**Bos taurus EEF1A1 Elongation factor 1-alpha 1**

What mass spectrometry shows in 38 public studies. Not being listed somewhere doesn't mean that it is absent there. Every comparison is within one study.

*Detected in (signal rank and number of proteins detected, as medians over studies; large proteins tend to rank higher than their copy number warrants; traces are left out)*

- endometrial epithelial cells: #10 of 1700 (1 study)
- myoblasts: #23 of 4800 (1 study)
- testis: #25 of 4400 (1 study)
- granulosa cells: #35 of 4100 (1 study)
- blastocyst: #26 of 2200 (2 studies, 17 to 34)
- kidney: #40 of 5200 (1 study)
- corpus luteum: #28 of 1700 (1 study)
- rumen epithelium: #39 of 3000 (1 study)
- MDBK cells: #47 of 3100 (1 study)
- MDBK cells (Bos taurus with Caprine alphaherpesvirus 1): #49 of 3100 (1 study)
- 8-12 cell embryo: #51 of 1600 (1 study)
- anterior pituitary: #80 of 3800 (1 study)
- milk somatic cells: #51 of 1500 (1 study)
- 4-6 cell embryo: #54 of 1600 (1 study)
- submandibular gland: #89 of 3100 (1 study)
- embryo: #69 of 1700 (1 study)
- oocytes: #46 of 700 (2 studies, 26 to 66)
- sour cream (microbial community with Bos taurus): #88 of 400 (1 study)
- blood serum: #120 of 400 (1 study)
- milk: #140 of 400 (3 studies, 100 to 170)
- rumen wall: #170 of 560 (1 study)
- cottage cheese (microbial community with Bos taurus): #200 of 700 (1 study)
- milk (Bos mutus with Bos taurus): #160 of 410 (1 study)
- sperm: #370 of 2000 (2 studies, 360 to 390)
- yogurt (microbial community with Bos taurus): #240 of 580 (1 study)
- arcuate nucleus: #680 of 4300 (1 study)
- cerebral cortex: #420 of 1200 (1 study)
- liver: #340 of 720 (1 study)
- vitreous humor: #440 of 1200 (1 study)
- skeletal muscle: #650 of 940 (1 study)
- Brie cheese (microbial community with Bos taurus): #820 of 1400 (1 study)

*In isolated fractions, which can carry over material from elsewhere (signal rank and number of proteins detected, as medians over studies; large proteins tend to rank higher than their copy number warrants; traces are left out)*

- BL20 cells, extracellular vesicles (Bos taurus with Theileria annulata): #21 of 810 (1 study)
- oviduct, decellularized extracellular matrix: #37 of 2500 (1 study)
- endometrium, decellularized extracellular matrix: #37 of 1900 (1 study)
- lens cortex, insoluble fraction: #32 of 1200 (1 study)
- uterine fluid, extracellular vesicles: #39 of 1600 (2 studies, 30 to 48)
- ovarian cortex, decellularized extracellular matrix: #42 of 1900 (1 study)
- ovarian medulla, decellularized extracellular matrix: #55 of 2200 (1 study)
- liver, membranes: #42 of 1000 (1 study)
- rod outer segments, membranes: #72 of 2900 (1 study)
- fetal bovine serum, small extracellular vesicles: #60 of 800 (1 study)
- blood serum, filter-retained particles: #71 of 1100 (1 study)
- bone, guanidine HCl extract: #61 of 620 (1 study)
- lens cortex, soluble fraction: #69 of 710 (1 study)
- vitreous humor, extracellular vesicles: #94 of 970 (1 study)
- bone, hydroxylamine extract of residue: #84 of 290 (1 study)
- bone, hydroxylamine extract: #100 of 410 (1 study)
- heart, mitochondria: #430 of 3500 (1 study)

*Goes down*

- estrous cycle day 8-12 vs day 5-7 — corpus luteum of German Fleckvieh dairy cows — 2× (n=8)
- conventional differentiation medium vs undifferentiated myoblasts in myoblast medium — primary bovine myoblast lines derived from skeletal muscle and expanded in culture — 2.2× (n=2)

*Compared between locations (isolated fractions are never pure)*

- outer cortex region 1 vs outer cortex region 2 — insoluble fraction of lens cortex fiber cells from bovine lenses — 1.5× higher (n=4)
- outer cortex region 1 vs outer cortex region 2 — soluble fraction of lens cortex fiber cells from bovine lenses — 2.1× higher (n=4)
- outer cortex region 2 vs inner cortex — insoluble fraction of lens cortex fiber cells from bovine lenses — 1.7× higher (n=4)
- outer cortex region 2 vs inner cortex — soluble fraction of lens cortex fiber cells from bovine lenses — 1.6× higher (n=4)